**LOC100793630 (2,4-dienoyl-CoA reductase [(3E)-enoyl-CoA-producing]), Glycine max**

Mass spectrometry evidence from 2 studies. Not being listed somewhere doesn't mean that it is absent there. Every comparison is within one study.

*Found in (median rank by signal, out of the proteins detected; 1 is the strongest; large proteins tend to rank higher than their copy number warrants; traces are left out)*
- leaf; no. 2200 of 7200 (1 study)
- root; no. 3600 of 5500 (1 study)

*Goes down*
- flooding (2 days) vs non-flooded, in mutant line [roots including hypocotyl of 4-day-old soybean seedlings, flooding-tolerant mutant line]: 1.5× (n=3)